## Myotubularin (Mtm1), Rattus norvegicus

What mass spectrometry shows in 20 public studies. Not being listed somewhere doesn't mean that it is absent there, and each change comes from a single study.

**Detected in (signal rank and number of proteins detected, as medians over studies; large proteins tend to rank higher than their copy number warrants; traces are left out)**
heart left ventricle	rank 1200 of 3600 (2 studies, 940 to 1500)
right ventricle	rank 1600 of 5300 (1 study)
heart ventricle	rank 1000 of 2100 (1 study)
left ventricle	rank 1700 of 5400 (1 study)
heart	rank 1700 of 4400 (5 studies, 1000 to 2400)
right atrium	rank 2400 of 5700 (1 study)
left atrium	rank 2500 of 5600 (1 study)
PC12 cells	rank 2100 of 3900 (1 study)
lateral septum	rank 2200 of 3800 (1 study)
RCS cells	rank 2100 of 3400 (1 study)
kidney	rank 3200 of 7600 (2 studies, 3000 to 3400)
frontal cortex	rank 3400 of 6700 (1 study)
kidney tubules	rank 3300 of 5900 (1 study)
glomerulus	rank 3400 of 6200 (1 study)
hippocampus	rank 4600 of 8500 (2 studies, 4400 to 4800)
NR8383 cells	rank 4000 of 6000 (1 study)
spinal cord	rank 4900 of 7100 (1 study)
INS-1E cells	rank 6700 of 10000 (1 study)

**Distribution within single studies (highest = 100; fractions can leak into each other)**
right ventricle 100, left ventricle 95, right atrium 44, left atrium 40

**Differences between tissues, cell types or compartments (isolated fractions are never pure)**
heart tissue of rats | left atrium vs left ventricle | 2.3× lower (n=3)
heart tissue of rats | right atrium vs right ventricle | 2.3× lower (n=3)